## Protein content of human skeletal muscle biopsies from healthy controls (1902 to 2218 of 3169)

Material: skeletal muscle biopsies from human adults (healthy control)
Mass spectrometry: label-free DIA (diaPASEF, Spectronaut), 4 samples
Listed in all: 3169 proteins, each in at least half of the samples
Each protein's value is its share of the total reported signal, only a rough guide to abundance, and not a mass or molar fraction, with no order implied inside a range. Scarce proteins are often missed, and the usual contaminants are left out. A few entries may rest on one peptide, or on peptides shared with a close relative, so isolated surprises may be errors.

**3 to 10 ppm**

| gene | name |
| --- | --- |
| ABHD10 | Palmitoyl-protein thioesterase ABHD10, mitochondrial |
| ABI3BP | Target of Nesh-SH3 |
| ABRACL | Costars family protein ABRACL |
| ABRAXAS2 | BRISC complex subunit Abraxas 2 |
| ACACB | Acetyl-CoA carboxylase 2 |
| ACAD9 | Complex I assembly factor ACAD9, mitochondrial |
| ACLY | ATP-citrate synthase |
| ACSF3 | Malonate--CoA ligase ACSF3, mitochondrial |
| ACSL4 | Long-chain-fatty-acid--CoA ligase 4 |
| ACYP1 | Acylphosphatase-1 |
| ADH1C | Alcohol dehydrogenase 1C |
| ADK | Adenosine kinase |
| ADPRH | ADP-ribosylhydrolase ARH1 |
| AFM | Afamin |
| AGK | Acylglycerol kinase, mitochondrial |
| AIP | AH receptor-interacting protein |
| ANGPTL2 | Angiopoietin-related protein 2 |
| AP1G1 | AP-1 complex subunit gamma-1 |
| AP1M1 | AP-1 complex subunit mu-1 |
| ARF5 | ADP-ribosylation factor 5 |
| ARL8A | ADP-ribosylation factor-like protein 8A |
| ARPC1A | Actin-related protein 2/3 complex subunit 1A |
| ATE1 | Arginyl-tRNA--protein transferase 1 |
| ATL3 | Atlastin-3 |
| ATP1B3 | Sodium/potassium-transporting ATPase subunit beta-3 |
| ATP5IF1 | ATPase inhibitor, mitochondrial |
| ATP5MJ | ATP synthase F(0) complex subunit j, mitochondrial |
| BCAP29 | B-cell receptor-associated protein 29 |
| BNIP1 | Vesicle transport protein SEC20 |
| BOLA2 | BolA-like protein 2 |
| BPHL | Serine hydrolase BPHL |
| BST2 | Bone marrow stromal antigen 2 |
| C1R | Complement C1r subcomponent |
| C4A | Complement C4-A |
| C8orf34 | Uncharacterized protein C8orf34 |
| CARD19 | Caspase recruitment domain-containing protein 19 |
| CARHSP1 | Calcium-regulated heat-stable protein 1 |
| CARNS1 | Carnosine synthase 1 |
| CASTOR2 | Cytosolic arginine sensor for mTORC1 subunit 2 |
| CBR4 | 3-oxoacyl-[acyl-carrier-protein] reductase |
| CBX3 | Chromobox protein homolog 3 |
| CD47 | Leukocyte surface antigen CD47 |
| CD74 | HLA class II histocompatibility antigen gamma chain |
| CD9 | CD9 antigen |
| CHMP1B | Charged multivesicular body protein 1b |
| CKAP5 | Cytoskeleton-associated protein 5 |
| CLEC3B | Tetranectin |
| CLINT1 | Clathrin interactor 1 |
| CLPB | Mitochondrial disaggregase |
| CMC1 | COX assembly mitochondrial protein homolog |
| CNN3 | Calponin-3 |
| COL6A6 | Collagen alpha-6(VI) chain |
| COL8A1 | Collagen alpha-1(VIII) chain |
| COPS7A | COP9 signalosome complex subunit 7a |
| CORO1C | Coronin-1C |
| COTL1 | Coactosin-like protein |
| COX6A1 | Cytochrome c oxidase subunit 6A1, mitochondrial |
| COX8A | Cytochrome c oxidase subunit 8A, mitochondrial |
| CRADD | Death domain-containing protein CRADD |
| CREG1 | Protein CREG1 |
| CRIP2 | Cysteine-rich protein 2 |
| CRYL1 | Lambda-crystallin homolog |
| CRYM | Ketimine reductase mu-crystallin |
| CYTH3/CYTH2 | Cytohesin-3 |
| DAP3 | Small ribosomal subunit protein mS29 |
| DARS2 | Aspartate--tRNA ligase, mitochondrial |
| DBN1 | Drebrin |
| DCAF8 | DDB1- and CUL4-associated factor 8 |
| DCLK1 | Serine/threonine-protein kinase DCLK1 |
| DCTN4 | Dynactin subunit 4 |
| DCTPP1 | dCTP pyrophosphatase 1 |
| DERA | Deoxyribose-phosphate aldolase |
| DHRS11 | Dehydrogenase/reductase SDR family member 11 |
| DHX15 | ATP-dependent RNA helicase DHX15 |
| DIAPH1 | Protein diaphanous homolog 1 |
| DLG1 | Disks large homolog 1 |
| DNAJA1 | DnaJ homolog subfamily A member 1 |
| DUSP23 | Dual specificity protein phosphatase 23 |
| ECHDC3 | Enoyl-CoA hydratase domain-containing protein 3, mitochondrial |
| EEF1E1 | Eukaryotic translation elongation factor 1 epsilon-1 |
| EFEMP1 | EGF-containing fibulin-like extracellular matrix protein 1 |
| EGLN1 | Egl nine homolog 1 |
| EIF2B5 | Translation initiation factor eIF2B subunit epsilon |
| EIF3J | Eukaryotic translation initiation factor 3 subunit J |
| EIF3M | Eukaryotic translation initiation factor 3 subunit M |
| EIF4A3 | Eukaryotic initiation factor 4A-III |
| ENSA | Alpha-endosulfine |
| ENY2 | Transcription and mRNA export factor ENY2 |
| EPS15 | Epidermal growth factor receptor substrate 15 |
| ERO1A | ERO1-like protein alpha |
| EWSR1 | RNA-binding protein EWS |
| F8W031 | DUF3456 domain-containing protein |
| FAHD1 | Oxaloacetate tautomerase FAHD1, mitochondrial |
| FAM114A1 | Protein NOXP20 |
| FAM98A | Protein FAM98A |
| FBL | rRNA 2'-O-methyltransferase fibrillarin |
| FILIP1 | Filamin-A-interacting protein 1 |
| FKBP4 | Peptidyl-prolyl cis-trans isomerase FKBP4 |
| FN3KRP | Ketosamine-3-kinase |
| FUS | RNA-binding protein FUS |
| FXYD1 | Phospholemman |
| GABARAP | Gamma-aminobutyric acid receptor-associated protein |
| GDA | Guanine deaminase |
| GFUS | GDP-L-fucose synthase |
| GGT5 | Glutathione hydrolase 5 proenzyme |
| GLTP | Glycolipid transfer protein |
| GMPPB | Mannose-1-phosphate guanylyltransferase catalytic subunit beta |
| GMPS | GMP synthase [glutamine-hydrolyzing] |
| GNA13 | Guanine nucleotide-binding protein subunit alpha-13 |
| GNG2 | Guanine nucleotide-binding protein G(I)/G(S)/G(O) subunit gamma-2 |
| GPHN | Gephyrin |
| GPT2 | Alanine aminotransferase 2 |
| GSK3B | Glycogen synthase kinase-3 beta |
| HACD1 | Very-long-chain (3R)-3-hydroxyacyl-CoA dehydratase 1 |
| HAPLN1 | Hyaluronan and proteoglycan link protein 1 |
| HCFC1 | Host cell factor 1 |
| HERC4 | Probable E3 ubiquitin-protein ligase HERC4 |
| HIKESHI | Protein Hikeshi |
| HLA-DPA1 | HLA class II histocompatibility antigen, DP alpha 1 chain |
| HMGCS2 | Hydroxymethylglutaryl-CoA synthase, mitochondrial |
| HMGN3 | High mobility group nucleosome-binding domain-containing protein 3 |
| HRAS | GTPase HRas |
| IDI1 | Isopentenyl-diphosphate Delta-isomerase 1 |
| IFIT3 | Interferon-induced protein with tetratricopeptide repeats 3 |
| IGFN1 | Immunoglobulin-like and fibronectin type III domain-containing protein 1 |
| IGHV3-49 | Immunoglobulin heavy variable 3-49 |
| IGHV4-61/IGHV4-39/IGHV4-59/… | Immunoglobulin heavy variable 4-61 |
| IGHV5-51 | Immunoglobulin heavy variable 5-51 |
| IGKV1-5 | Immunoglobulin kappa variable 1-5 |
| IL18 | Interleukin-18 |
| IST1 | IST1 homolog |
| ITGB1BP2 | Integrin beta-1-binding protein 2 |
| ITPA | Inosine triphosphate pyrophosphatase |
| KPNA4 | Importin subunit alpha-3 |
| KRT18 | Keratin, type I cytoskeletal 18 |
| LARP1 | La-related protein 1 |
| LDAF1 | Lipid droplet assembly factor 1 |
| LGALSL | Galectin-related protein |
| LGMN | Legumain |
| LIMA1 | LIM domain and actin-binding protein 1 |
| LMAN2L | VIP36-like protein |
| LRP1 | Prolow-density lipoprotein receptor-related protein 1 |
| LRRC14B | Leucine-rich repeat-containing protein 14B |
| LRRFIP2 | Leucine-rich repeat flightless-interacting protein 2 |
| LXN | Latexin |
| LZIC | Protein LZIC |
| MAGOH/MAGOHB | Protein mago nashi homolog |
| MAN2C1 | Alpha-mannosidase 2C1 |
| MAP7D1 | MAP7 domain-containing protein 1 |
| MAVS | Mitochondrial antiviral-signaling protein |
| MBP | Myelin basic protein |
| MECP2 | Methyl-CpG-binding protein 2 |
| MECR | Enoyl-[acyl-carrier-protein] reductase, mitochondrial |
| MFAP4 | Microfibril-associated glycoprotein 4 |
| MICU1 | Calcium uptake protein 1, mitochondrial |
| MICU2 | Calcium uptake protein 2, mitochondrial |
| MLF2 | Myeloid leukemia factor 2 |
| MMAB | Corrinoid adenosyltransferase MMAB |
| MOB1B/MOB1A | MOB kinase activator 1B |
| MPC2 | Mitochondrial pyruvate carrier 2 |
| MRPL1 | Large ribosomal subunit protein uL1m |
| MRPL11 | Large ribosomal subunit protein uL11m |
| MRPL19 | Large ribosomal subunit protein bL19m |
| MRPL49 | Large ribosomal subunit protein mL49 |
| MRPL9 | Large ribosomal subunit protein bL9m |
| MRPS16 | Small ribosomal subunit protein bS16m |
| MRPS23 | Small ribosomal subunit protein mS23 |
| MRPS26 | Small ribosomal subunit protein mS26 |
| MRPS31 | Small ribosomal subunit protein mS31 |
| MSRA | Mitochondrial peptide methionine sulfoxide reductase |
| MT-CYB | Cytochrome b |
| MT-ND1 | NADH-ubiquinone oxidoreductase chain 1 |
| MT-ND2 | NADH-ubiquinone oxidoreductase chain 2 |
| MTARC2 | Mitochondrial amidoxime reducing component 2 |
| MTM1 | Myotubularin |
| MYADM | Myeloid-associated differentiation marker |
| MYO9B | Unconventional myosin-IXb |
| NAA15 | N-alpha-acetyltransferase 15, NatA auxiliary subunit |
| NDUFA1 | NADH dehydrogenase [ubiquinone] 1 alpha subcomplex subunit 1 |
| NDUFAF4 | NADH dehydrogenase [ubiquinone] 1 alpha subcomplex assembly factor 4 |
| NDUFB7 | NADH dehydrogenase [ubiquinone] 1 beta subcomplex subunit 7 |
| NEB | Nebulin |
| NENF | Neudesin |
| NEU3 | Sialidase-3 |
| NFIB | Nuclear factor 1 B-type |
| NFU1 | NFU1 iron-sulfur cluster scaffold homolog, mitochondrial |
| NRBP1 | Nuclear receptor-binding protein |
| NT5E | 5'-nucleotidase |
| NUDT19 | Acyl-coenzyme A diphosphatase NUDT19 |
| OSBPL1A | Oxysterol-binding protein-related protein 1 |
| OSBPL6 | Oxysterol-binding protein-related protein 6 |
| PABPN1 | Polyadenylate-binding protein 2 |
| PAIP1 | Polyadenylate-binding protein-interacting protein 1 |
| PDK2 | [Pyruvate dehydrogenase (acetyl-transferring)] kinase isozyme 2, mitochondrial |
| PDP1 | [Pyruvate dehydrogenase [acetyl-transferring]]-phosphatase 1, mitochondrial |
| PFDN5 | Prefoldin subunit 5 |
| PFKP | ATP-dependent 6-phosphofructokinase, platelet type |
| PGM3 | Phosphoacetylglucosamine mutase |
| PHYH | Phytanoyl-CoA dioxygenase, peroxisomal |
| PHYHD1 | Phytanoyl-CoA dioxygenase domain-containing protein 1 |
| PICALM | Phosphatidylinositol-binding clathrin assembly protein |
| PITHD1 | PITH domain-containing protein 1 |
| PITPNB | Phosphatidylinositol transfer protein beta isoform |
| PKIA | cAMP-dependent protein kinase inhibitor alpha |
| PLN | Phospholamban |
| PMM2 | Phosphomannomutase 2 |
| PMP2 | Myelin P2 protein |
| POFUT1 | GDP-fucose protein O-fucosyltransferase 1 |
| PPIC | Peptidyl-prolyl cis-trans isomerase C |
| PPIH | Peptidyl-prolyl cis-trans isomerase H |
| PPIL1 | Peptidyl-prolyl cis-trans isomerase-like 1 |
| PPIL3 | Peptidyl-prolyl cis-trans isomerase-like 3 |
| PPM1F | Protein phosphatase 1F |
| PPME1 | Protein phosphatase methylesterase 1 |
| PPP1R27 | Protein phosphatase 1 regulatory subunit 27 |
| PPT1 | Palmitoyl-protein thioesterase 1 |
| PRAF2 | PRA1 family protein 2 |
| PREB | Guanine nucleotide-exchange factor SEC12 |
| PRKCQ | Protein kinase C theta type |
| PRPSAP1 | Phosphoribosyl pyrophosphate synthase-associated protein 1 |
| PSMD10 | 26S proteasome non-ATPase regulatory subunit 10 |
| PTER | N-acetyltaurine hydrolase |
| PTGES3 | Prostaglandin E synthase 3 |
| RAB12 | Ras-related protein Rab-12 |
| RAB1A | Ras-related protein Rab-1A |
| RAB9B | Ras-related protein Rab-9B |
| RABEP1 | Rab GTPase-binding effector protein 1 |
| RABL3 | Rab-like protein 3 |
| RAC2 | Ras-related C3 botulinum toxin substrate 2 |
| RBM3 | RNA-binding protein 3 |
| RBM39 | RNA-binding protein 39 |
| RBM8A | RNA-binding protein 8A |
| RBX1 | E3 ubiquitin-protein ligase RBX1 |
| RDH14 | Retinol dehydrogenase 14 |
| RECQL | ATP-dependent DNA helicase Q1 |
| RO60 | RNA-binding protein RO60 |
| RPL3 | Large ribosomal subunit protein uL3 |
| RPL34 | Large ribosomal subunit protein eL34 |
| RPL38 | Large ribosomal subunit protein eL38 |
| RPRD1B | Regulation of nuclear pre-mRNA domain-containing protein 1B |
| RPS10P5 | Putative ribosomal protein eS10-like |
| RPS27 | Small ribosomal subunit protein eS27 |
| RRM2B | Ribonucleoside-diphosphate reductase subunit M2 B |
| RTN3 | Reticulon-3 |
| RWDD1 | RWD domain-containing protein 1 |
| SAR1A | Small COPII coat GTPase SAR1A |
| SARS2 | Serine--tRNA ligase, mitochondrial |
| SCARB2 | Lysosome membrane protein 2 |
| SDCBP | Syntenin-1 |
| SEC16A | Protein transport protein Sec16A |
| SEC61B | Protein transport protein Sec61 subunit beta |
| SELENOF | Selenoprotein F |
| SEPTIN9 | Septin-9 |
| SESN1 | Sestrin-1 |
| SF1 | Splicing factor 1 |
| SF3B6 | Splicing factor 3B subunit 6 |
| SH2D4B | SH2 domain-containing protein 4B |
| SH3KBP1 | SH3 domain-containing kinase-binding protein 1 |
| SHMT1 | Serine hydroxymethyltransferase, cytosolic |
| SIRT2 | NAD-dependent protein deacetylase sirtuin-2 |
| SIRT3 | NAD-dependent protein deacetylase sirtuin-3, mitochondrial |
| SLC25A5 | ADP/ATP translocase 2 |
| SLC2A4 | Solute carrier family 2, facilitated glucose transporter member 4 |
| SLC3A2 | Amino acid transporter heavy chain SLC3A2 |
| SLK | STE20-like serine/threonine-protein kinase |
| SMIM20 | Small integral membrane protein 20 |
| SMYD2 | N-lysine methyltransferase SMYD2 |
| SNAP23 | Synaptosomal-associated protein 23 |
| SNRNP200 | U5 small nuclear ribonucleoprotein 200 kDa helicase |
| SNX1 | Sorting nexin-1 |
| SNX12 | Sorting nexin-12 |
| SNX5 | Sorting nexin-5 |
| SORBS2 | Sorbin and SH3 domain-containing protein 2 |
| SP100 | Nuclear autoantigen Sp-100 |
| SRP54 | Signal recognition particle subunit SRP54 |
| SRP68 | Signal recognition particle subunit SRP68 |
| SRPRB | Signal recognition particle receptor subunit beta |
| SSPN | Sarcospan |
| SSR1 | Translocon-associated protein subunit alpha |
| STAM | Signal transducing adapter molecule 1 |
| STARD7 | StAR-related lipid transfer protein 7, mitochondrial |
| STAU2 | Double-stranded RNA-binding protein Staufen homolog 2 |
| STRN | Striatin |
| STX12 | Syntaxin-12 |
| STX8 | Syntaxin-8 |
| STXBP5 | Syntaxin-binding protein 5 |
| SULT1A3/SULT1A4 | Sulfotransferase 1A3 |
| SYNE1 | Nesprin-1 |
| SYNE2 | Nesprin-2 |
| TANGO2 | Transport and Golgi organization protein 2 homolog |
| TAPBP | Tapasin |
| TBCE | Tubulin-specific chaperone E |
| TFG | Protein TFG |
| THOP1 | Thimet oligopeptidase |
| TIMM10 | Mitochondrial import inner membrane translocase subunit Tim10 |
| TIMM13 | Mitochondrial import inner membrane translocase subunit Tim13 |
| TIMMDC1 | Complex I assembly factor TIMMDC1, mitochondrial |
| TMA7 | Translation machinery-associated protein 7 |
| TMED2 | Transmembrane emp24 domain-containing protein 2 |
| TMOD3 | Tropomodulin-3 |
| TNS1 | Tensin-1 |
| TOMM34 | Mitochondrial import receptor subunit TOM34 |
| TP53I3 | Quinone oxidoreductase PIG3 |
| TPD52 | Tumor protein D52 |
| TRIM55 | Tripartite motif-containing protein 55 |
| TXN2 | Thioredoxin, mitochondrial |
| TXNDC12 | Thioredoxin domain-containing protein 12 |
| TXNRD2 | Thioredoxin reductase 2, mitochondrial |
| UBAP2 | Ubiquitin-associated protein 2 |
| UBE2G1 | Ubiquitin-conjugating enzyme E2 G1 |
| UPF1 | Regulator of nonsense transcripts 1 |
| URM1 | Ubiquitin-related modifier 1 |
| UROD | Uroporphyrinogen decarboxylase |
| VAC14 | Protein VAC14 homolog |
| VASP | Vasodilator-stimulated phosphoprotein |
| VPS13C | Intermembrane lipid transfer protein VPS13C |
| YARS2 | Tyrosine--tRNA ligase, mitochondrial |